## Drosophila melanogaster Sorbitol dehydrogenase (Sord1) [O97479]

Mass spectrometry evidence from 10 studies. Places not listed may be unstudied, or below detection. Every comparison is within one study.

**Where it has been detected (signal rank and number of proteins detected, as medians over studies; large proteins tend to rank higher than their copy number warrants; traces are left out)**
• head; #650 of 5300 (3 studies, 370 to 1000)
• male accessory gland; #540 of 1500 (1 study)
• female reproductive tract; #740 of 1700 (1 study)
• testis; #1700 of 5700 (1 study)
• flight muscle; #1600 of 2200 (1 study)

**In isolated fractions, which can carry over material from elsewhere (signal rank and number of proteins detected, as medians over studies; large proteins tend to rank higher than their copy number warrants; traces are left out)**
• brain, mitochondria; #490 of 2000 (1 study)

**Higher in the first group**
• heterozygous dilp1 mutation vs mtDNA mutator alone — whole third instar Drosophila melanogaster larvae — 1.7-fold (n=4)

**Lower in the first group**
• POLγ exonuclease-deficient mtDNA mutator vs tamas wild-type control — fat body of third instar Drosophila melanogaster larvae — 5.1-fold (n=4)
• lgl mutant vs wild type, at 18 h — heads of adult Drosophila melanogaster — 2.6-fold (n=3)
• salm knockdown vs wild type — indirect flight muscles of adult Drosophila melanogaster — 1.6-fold (n=2)
• POLγ exonuclease-deficient mtDNA mutator vs tamas wild-type control — whole third instar Drosophila melanogaster larvae — 2.9-fold (n=4)

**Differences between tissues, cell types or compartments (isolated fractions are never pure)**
• jump muscle vs flight muscle — Drosophila melanogaster — 1.4-fold lower (n=2)